== Arabidopsis thaliana XCP1 (Cysteine protease XCP1) [O65493] ==

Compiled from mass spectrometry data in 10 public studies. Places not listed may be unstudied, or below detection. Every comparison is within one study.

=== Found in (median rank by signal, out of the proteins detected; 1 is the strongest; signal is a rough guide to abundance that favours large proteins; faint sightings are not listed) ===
leaf; no. 1800 of 4300 (1 study)
whole plant; no. 3100 of 8400 (2 studies, 2600 to 3600)
root; no. 2800 of 6400 (2 studies, 2000 to 3700)
seedling; no. 3100 of 4900 (3 studies, 2400 to 3800)

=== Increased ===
apoplastic cell wall-associated proteins extracted with CaCl2 from rosettes of Arabidopsis thaliana accession Col-0; cold acclimation vs non-acclimated: 1.8x (n=4)

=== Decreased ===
Arabidopsis thaliana Col-0 plants; carbon starvation vs control with carbon: 2.9x (n=4)
Arabidopsis thaliana plants; carbon starvation vs control with carbon, in atg7 knockout: 6.3x (n=4)
Arabidopsis thaliana plants; carbon starvation vs control with carbon, in atg8 nine-gene mutant: 7.9x (n=4)

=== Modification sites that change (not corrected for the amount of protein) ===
K261 ubiquitination (K-ε-GG) (O65493): 10-day-old Arabidopsis thaliana seedlings; dexamethasone (10 µM, 6 h, VND7 induction) vs mock, in VND7-VP16-GR line: quantified only in VND7 DEX (n=4)
K283 ubiquitination (K-ε-GG) (O65493): 10-day-old Arabidopsis thaliana seedlings; dexamethasone (10 µM, 6 h, VND7 induction) vs mock, in VND7-VP16-GR line: quantified only in VND7 DEX (n=4)
K326 ubiquitination (K-ε-GG) (O65493): 10-day-old Arabidopsis thaliana seedlings; dexamethasone (10 µM, 6 h, VND7 induction) vs mock, in VND7-VP16-GR line: quantified only in VND7 DEX (n=4)
K68 ubiquitination (K-ε-GG) (O65493): 10-day-old Arabidopsis thaliana seedlings; dexamethasone (10 µM, 6 h, VND7 induction) vs mock, in VND7-VP16-GR line: 19x higher (n=4)